## PA14_00760 (Transmembrane protein), Pseudomonas aeruginosa

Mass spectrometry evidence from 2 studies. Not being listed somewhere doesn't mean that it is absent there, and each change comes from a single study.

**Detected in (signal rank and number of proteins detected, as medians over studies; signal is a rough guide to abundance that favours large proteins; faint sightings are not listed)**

cultured cells [rank 2600 of 4400 (1 study)]

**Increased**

6 h vs 1 h of growth, in Pseudomonas aeruginosa PA14 liquid cultures: 3.1× (n=4)
10 h vs 1 h of growth, in Pseudomonas aeruginosa PA14 liquid cultures: 2.9× (n=4)